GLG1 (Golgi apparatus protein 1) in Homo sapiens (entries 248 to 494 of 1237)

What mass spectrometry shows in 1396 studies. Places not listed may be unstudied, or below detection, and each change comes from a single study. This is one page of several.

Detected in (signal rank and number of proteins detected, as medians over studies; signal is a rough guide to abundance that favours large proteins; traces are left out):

  pancreatic tumor  no. 870 of 5100 (4 studies, 580 to 1100)
  BT40 cells  no. 840 of 4600 (1 study)
  NCH82 cells  no. 630 of 2600 (1 study)
  amniotic fluid cells  no. 650 of 2700 (1 study)
  PEO1 cells  no. 990 of 6300 (1 study)
  midbrain organoids  no. 820 of 4400 (2 studies, 260 to 1400)
  sweat  no. 380 of 920 (2 studies, 370 to 390)
  dermal fibroblasts  no. 910 of 5300 (10 studies, middle half 650 to 1100)
  Calu-3 cells (Homo sapiens with Severe acute respiratory syndrome coronavirus 2)  no. 1100 of 7400 (4 studies, 680 to 1700)
  colorectal tumor  no. 800 of 4000 (5 studies, 740 to 1600)
  SK-OV-3 cells  no. 830 of 4400 (4 studies, 620 to 1900)
  medulloblastoma  no. 1100 of 7700 (2 studies, 980 to 1200)
  GAMG cells  no. 1000 of 7000 (2 studies, 100 to 2000)
  olfactory neuroepithelial cells  no. 680 of 2900 (1 study)
  SH-SY5Y cells  no. 1100 of 7100 (15 studies, middle half 840 to 1500)
  UPMM2 cells  no. 690 of 3000 (1 study)
  coronary artery smooth muscle cells  no. 760 of 3600 (2 studies, 740 to 780)
  skin fibroblasts  no. 810 of 4100 (9 studies, middle half 560 to 940)
  HPNE cells  no. 900 of 4900 (1 study)
  semen  no. 450 of 1300 (2 studies, 160 to 740)
  bone marrow plasma cells  no. 900 of 4900 (2 studies, 310 to 1500)
  endothelial colony forming cells  no. 1200 of 8300 (1 study)
  SF188 cells  no. 680 of 2800 (1 study)
  A549 cells (Homo sapiens with Influenza A virus)  no. 1200 of 8600 (3 studies, 570 to 2700)
  patient-derived tumoroids  no. 1100 of 6600 (1 study)
  VM-Cub-1 cells  no. 640 of 2400 (1 study)
  OCI-AML3 cells  no. 860 of 4300 (3 studies, 480 to 940)
  placental villi  no. 750 of 3200 (1 study)
  Calu-3 cells  no. 1100 of 7400 (2 studies, 350 to 1900)
  RS4;11 cells  no. 1000 of 5800 (1 study)
  Hs 578T cells  no. 990 of 5600 (2 studies, 420 to 1600)
  hTERT-BJ-5ta fibroblasts  no. 640 of 2300 (1 study)
  BT-20 cells  no. 1000 of 6000 (2 studies, 240 to 1800)
  urine  no. 600 of 2000 (7 studies, 400 to 1500)
  HepAD38 cells  no. 890 of 4400 (1 study)
  MCF-7 cells  no. 910 of 4600 (32 studies, middle half 680 to 1300)
  PL-21 cells  no. 1000 of 5700 (1 study)
  H226 cells  no. 760 of 3100 (1 study)
  white matter  no. 1100 of 6900 (1 study)
  neuroepithelial stem cells  no. 770 of 3200 (1 study)
  prostate  no. 690 of 2500 (3 studies, 500 to 920)
  granulosa cells  no. 860 of 4000 (4 studies, 410 to 1300)
  HPAC cells  no. 890 of 4300 (2 studies, 870 to 920)
  iPSC-derived skeletal muscle cells  no. 470 of 1200 (1 study)
  OCI-AML2 cells  no. 990 of 5200 (2 studies, 940 to 1100)
  colon goblet cells  no. 1100 of 6800 (1 study)
  AML blasts  no. 980 of 5000 (1 study)
  bone marrow-derived mesenchymal stromal cells  no. 360 of 650 (1 study)
  U1 cells (Homo sapiens with Human immunodeficiency virus 1)  no. 1100 of 6400 (1 study)
  medulloblastoma tumor  no. 1300 of 8300 (1 study)
  BT-549 cells  no. 1100 of 5900 (4 studies, 840 to 2900)
  SiHa cells (Homo sapiens with Human papillomavirus type 16)  no. 870 of 3900 (1 study)
  acute myeloid leukemia cells  no. 910 of 4300 (1 study)
  hESC-derived organoids  no. 1200 of 7200 (1 study)
  U937 cells  no. 1000 of 5400 (6 studies, 260 to 2500)
  transplanted colon organoids  no. 960 of 4700 (1 study)
  U-87 MG cells  no. 1000 of 5200 (4 studies, 560 to 1600)
  293T cells  no. 1000 of 5400 (2 studies, 900 to 1200)
  UPMM3 cells  no. 800 of 3200 (1 study)
  oocytes  no. 620 of 1900 (1 study)
  glioblastoma stem cells  no. 770 of 2900 (2 studies, 720 to 820)
  OVCAR-3 cells  no. 1300 of 8700 (2 studies, 960 to 1700)
  pluripotent stem cells  no. 1100 of 5600 (1 study)
  EGI-1 cells  no. 1100 of 5800 (1 study)
  SK-N-SH cells  no. 820 of 3300 (1 study)
  glioblastoma cells  no. 1100 of 6400 (5 studies, 500 to 2000)
  U251 cells  no. 1100 of 5400 (3 studies, 940 to 1700)
  lung tumor  no. 980 of 4700 (5 studies, 320 to 1900)
  Ishikawa cells  no. 1000 of 5400 (2 studies, 950 to 1200)
  iPSC-derived podocytes  no. 840 of 3400 (1 study)
  KM12 cells  no. 1100 of 5500 (2 studies, 820 to 1300)
  NCI-H1975 cells  no. 1300 of 7900 (1 study)
  1411H cells  no. 660 of 2100 (1 study)
  neuroblastoma cells  no. 690 of 2300 (2 studies, 270 to 1100)
  BE(2)-C cells  no. 1100 of 5400 (2 studies, 920 to 1200)
  amnion  no. 660 of 2100 (1 study)
  pancreatic tumor epithelium  no. 820 of 3200 (1 study)
  thoracic aorta  no. 1200 of 6800 (1 study)
  right atrium  no. 1100 of 5200 (2 studies, 850 to 1300)
  fibroblasts (Homo sapiens with human cytomegalovirus)  no. 1200 of 6600 (1 study)
  KM12C cells  no. 1200 of 6800 (1 study)
  pancreatic β-like cell spheroids  no. 720 of 2400 (1 study)
  T47D cells  no. 1100 of 5200 (6 studies, 650 to 2500)
  macrophages  no. 890 of 3600 (2 studies, 700 to 1100)
  AMO-1 cells  no. 930 of 3900 (2 studies, 790 to 1100)
  iPSC-derived midbrain progenitor cells  no. 1200 of 6700 (1 study)
  ascending colon  no. 710 of 2300 (1 study)
  HUVEC-CS cells  no. 1200 of 5900 (1 study)
  HPAF-II cells  no. 780 of 2700 (3 studies, 400 to 980)
  telencephalic organoids  no. 1100 of 5900 (1 study)
  GP2d cells  no. 1200 of 6200 (1 study)
  HFF-1 cells (Homo sapiens with Monkeypox virus)  no. 820 of 3000 (1 study)
  glioma stem cells  no. 1300 of 7000 (3 studies, 890 to 1400)
  Mono-Mac-6 cells  no. 1200 of 6000 (1 study)
  MDA-MB-435 cells  no. 680 of 2000 (1 study)
  SIG-M5 cells  no. 1100 of 5800 (1 study)
  C3A cells  no. 880 of 3400 (1 study)
  NB4 cells  no. 1100 of 4900 (2 studies, 1000 to 1100)
  distal colon  no. 600 of 1600 (1 study)
  WI-38 cells  no. 760 of 2500 (1 study)
  brain organoids (Homo sapiens with Oropouche virus)  no. 1100 of 5200 (1 study)
  OCI-AML5 cells  no. 1200 of 5900 (1 study)
  EOL-1 cells  no. 1200 of 5900 (1 study)
  organotypic epidermis  no. 1200 of 6700 (1 study)
  prostate tumor xenograft  no. 590 of 1500 (1 study)
  teratoma  no. 890 of 3400 (1 study)
  T-ALL cells  no. 1100 of 4800 (2 studies, 390 to 1700)
  alveoli  no. 570 of 1400 (1 study)
  aortic valve  no. 950 of 3800 (1 study)
  ovarian tumor  no. 1300 of 7300 (3 studies, 580 to 1300)
  Panc 10.05 cells  no. 1100 of 5500 (1 study)
  decidua  no. 670 of 1900 (1 study)
  A549 cells  no. 1200 of 6300 (28 studies, middle half 700 to 1600)
  blood platelets  no. 1000 of 4100 (1 study)
  myotubes  no. 950 of 3700 (2 studies, 660 to 1200)
  trophectoderm-like cells  no. 1500 of 8600 (1 study)
  saliva  no. 450 of 820 (2 studies, 280 to 620)
  proximal colon  no. 620 of 1600 (1 study)
  N/TERT keratinocytes  no. 1100 of 4700 (1 study)
  pancreatic ductal adenocarcinoma xenograft (Homo sapiens with Mus musculus)  no. 840 of 2800 (1 study)
  liver spheroids  no. 1200 of 5900 (1 study)
  cardiac fibroblasts  no. 900 of 3200 (2 studies, 530 to 1300)
  bronchial epithelial cells  no. 1100 of 4600 (2 studies, 790 to 1400)
  dermal lymphatic endothelial cells  no. 1100 of 4600 (1 study)
  iPSC-derived midbrain dopaminergic neurons  no. 1300 of 6800 (2 studies, 760 to 1900)
  RD cells  no. 1400 of 7700 (2 studies, 750 to 2100)
  cerebral cortex  no. 1200 of 5500 (4 studies, 1100 to 2100)
  colon organoids  no. 940 of 3300 (3 studies, 430 to 1300)
  SCC13 cells  no. 1100 of 4400 (1 study)
  cortical plate  no. 830 of 2600 (1 study)
  olfactory mucosa  no. 940 of 3300 (1 study)
  BJ fibroblasts  no. 820 of 2500 (1 study)
  EBC-1 cells  no. 1200 of 5000 (2 studies, 390 to 1900)
  BxPC-3 cells  no. 960 of 3300 (3 studies, 960 to 980)
  Caki-1 cells  no. 800 of 2300 (2 studies, 760 to 830)
  MM6 cells  no. 1300 of 5900 (1 study)
  SKOV3-IP1 cells  no. 1300 of 6300 (1 study)
  myoblasts  no. 960 of 3400 (1 study)
  Jurkat cells  no. 1300 of 6300 (16 studies, middle half 1000 to 2000)
  monocyte-derived macrophages  no. 1000 of 3900 (10 studies, middle half 880 to 1900)
  AC16 cells  no. 1300 of 6500 (2 studies, 1300 to 1400)
  U2OS cells  no. 1200 of 5200 (18 studies, middle half 910 to 1600)
  MIA PaCa-2 cells  no. 1300 of 5600 (10 studies, middle half 840 to 2300)
  Capan-2 cells  no. 830 of 2400 (3 studies, 580 to 840)
  ileum  no. 1000 of 3500 (1 study)
  MKL-1 cells (Homo sapiens with Merkel cell polyomavirus)  no. 1100 of 3900 (1 study)
  SUM159PT cells  no. 1300 of 5600 (5 studies, 780 to 2500)
  breast  no. 1300 of 5900 (3 studies, 1000 to 1600)
  CuFi-5 cells  no. 1000 of 3700 (1 study)
  differentiated neurons  no. 960 of 3200 (1 study)
  myoblasts (Homo sapiens with Zika virus)  no. 980 of 3300 (1 study)
  RCC4 cells  no. 1400 of 6300 (1 study)
  LNCaP cells  no. 1300 of 6000 (7 studies, 810 to 2300)
  ventricular zone  no. 870 of 2600 (1 study)
  A431 cells  no. 1500 of 8000 (2 studies, 1300 to 1800)
  fibroblastic foci  no. 770 of 2000 (2 studies, 720 to 820)
  neurons  no. 1300 of 5800 (1 study)
  adrenal gland  no. 1400 of 6300 (3 studies, 1300 to 1900)
  RPE1 cells  no. 1100 of 3800 (4 studies, 500 to 1700)
  MO3.13 cells  no. 860 of 2400 (2 studies, 520 to 1200)
  lung microvascular endothelial cells  no. 1200 of 4600 (1 study)
  CD8+ CAR-T cells  no. 1400 of 6400 (1 study)
  seminal plasma  no. 490 of 780 (1 study)
  VCaP cells  no. 1400 of 6300 (2 studies, 890 to 1900)
  bone marrow mesenchymal progenitor cells  no. 1000 of 3500 (1 study)
  cholangiocytes  no. 1500 of 7500 (1 study)
  HFF-1 cells  no. 1200 of 4700 (4 studies, 820 to 1500)
  sputum  no. 660 of 1400 (2 studies, 340 to 980)
  CFPAC-1 cells  no. 840 of 2300 (1 study)
  H1944 cells  no. 910 of 2700 (1 study)
  left atrium  no. 1300 of 5300 (1 study)
  pluripotent stem cell-derived neurons  no. 1100 of 4100 (1 study)
  placenta  no. 800 of 2100 (2 studies, 790 to 820)
  Hs 766T cells  no. 920 of 2700 (1 study)
  iPSC-derived cardiomyocytes  no. 1200 of 4600 (8 studies, middle half 880 to 1300)
  nasal epithelium ALI culture  no. 1200 of 4300 (1 study)
  menstrual blood-derived mesenchymal stem cells  no. 640 of 1300 (1 study)
  RD cells (Homo sapiens with Enterovirus A71)  no. 910 of 2600 (1 study)
  SET-2 cells  no. 1400 of 5900 (1 study)
  cortical organoids  no. 1300 of 4900 (4 studies, 340 to 2300)
  thymus  no. 1000 of 3100 (1 study)
  dermis  no. 900 of 2500 (2 studies, 130 to 1700)
  TIG-3 cells  no. 1500 of 6700 (1 study)
  dentate gyrus  no. 1300 of 4900 (1 study)
  CD4+ T cells  no. 1600 of 7700 (2 studies, 820 to 2400)
  double-positive cells  no. 1400 of 5800 (1 study)
  RPTEC/TERT1 cells  no. 1100 of 3300 (2 studies, 880 to 1200)
  dermal microvascular endothelial cells  no. 1500 of 6700 (2 studies, 870 to 2100)
  activated CD4+ T cells  no. 1100 of 3400 (1 study)
  bronchial epithelial cells (Homo sapiens with Severe acute respiratory syndrome coronavirus 2)  no. 1300 of 5400 (1 study)
  KARPAS-45 cells  no. 1100 of 3400 (1 study)
  pancreas  no. 1200 of 4500 (5 studies, 1100 to 1600)
  ML-2 cells  no. 1400 of 5800 (1 study)
  HAP1 cells  no. 1500 of 7000 (12 studies, middle half 830 to 2000)
  pancreatic stellate cells  no. 1200 of 4200 (1 study)
  CHP-212 cells  no. 810 of 1900 (1 study)
  patient-derived glioblastoma cells  no. 1200 of 4100 (1 study)
  skull  no. 1200 of 4200 (2 studies, 1000 to 1400)
  KG-1a cells  no. 1400 of 6000 (1 study)
  WaGa cells (Homo sapiens with Merkel cell polyomavirus)  no. 1200 of 4200 (1 study)
  MelJuSo cells  no. 1300 of 5000 (2 studies, 1000 to 1600)
  cortical neurons  no. 870 of 2200 (1 study)
  brainstem organoids  no. 1000 of 3000 (1 study)
  NBL-S cells  no. 1200 of 3900 (1 study)
  SD-1 cells  no. 1400 of 5700 (1 study)
  NT2 cells  no. 1500 of 6100 (2 studies, 1400 to 1500)
  monocyte-derived dendritic cells  no. 860 of 2100 (1 study)
  small airway  no. 960 of 2600 (1 study)
  muscle-tendon tissue  no. 1000 of 3000 (1 study)
  breast tumor  no. 1200 of 4100 (7 studies, 740 to 1800)
  KGN cells  no. 1200 of 4100 (3 studies, 870 to 1600)
  aortic smooth muscle cells  no. 1400 of 5300 (1 study)
  thyroid gland  no. 1200 of 4100 (2 studies, 940 to 1500)
  lymphoblastoid cells  no. 1100 of 3600 (2 studies, 1100 to 1200)
  cardiac microtissue  no. 1100 of 3300 (1 study)
  kidney tubules  no. 1300 of 5000 (1 study)
  LPS141 cells  no. 1600 of 6600 (1 study)
  peripheral blood mononuclear cells  no. 1500 of 5900 (5 studies, 1000 to 3000)
  NCI-H2030 cells  no. 1400 of 5600 (2 studies, 1100 to 1700)
  THP-1 cells  no. 1300 of 4800 (17 studies, middle half 1100 to 1600)
  SaOS-2 cells  no. 1400 of 5400 (2 studies, 920 to 1900)
  cerebrospinal fluid  no. 660 of 1200 (6 studies, 240 to 1100)
  perirhinal cortex  no. 1400 of 4900 (1 study)
  RKO cells  no. 1500 of 5600 (8 studies, middle half 1400 to 2200)
  BLM cells  no. 1700 of 7700 (1 study)
  colon  no. 1300 of 4300 (9 studies, middle half 960 to 1400)
  lung adenocarcinoma cells  no. 1600 of 7100 (2 studies, 570 to 2700)
  low-grade serous ovarian carcinoma cell lines  no. 1400 of 5500 (1 study)
  ECRF24 cells  no. 1100 of 3300 (1 study)
  iPSC-derived microglia  no. 1600 of 6700 (2 studies, 1400 to 1800)
  cardiac organoids  no. 1400 of 5200 (2 studies, 870 to 2000)
  nasal epithelium ALI culture (Homo sapiens with Severe acute respiratory syndrome coronavirus 2)  no. 1300 of 4300 (1 study)
  epidermis  no. 970 of 2400 (2 studies, 270 to 1700)
  mitral valve  no. 1100 of 3000 (1 study)
  BEAS-2B cells  no. 1400 of 5100 (2 studies, 1300 to 1500)
  KG-1 cells  no. 1500 of 6000 (1 study)
  EA.hy926 cells  no. 1700 of 7900 (2 studies, 1300 to 2200)
  lung  no. 1300 of 4000 (8 studies, middle half 930 to 1500)
  bronchial epithelial cells (Homo sapiens with Severe acute respiratory syndrome-related coronavirus)  no. 1500 of 5400 (1 study)
  gastric tumor tissue  no. 760 of 1500 (1 study)
  melanoma  no. 1700 of 7300 (3 studies, 940 to 2700)
  RT-112 cells  no. 1000 of 2600 (1 study)
  gingival epithelial cells  no. 670 of 1100 (1 study)
  HaCaT cells  no. 1500 of 5800 (5 studies, 240 to 2100)
  HK-2 cells  no. 1400 of 4600 (2 studies, 960 to 1700)
  meninges  no. 1100 of 2800 (2 studies, 890 to 1200)
  SK-MEL-147 cells  no. 1800 of 8000 (1 study)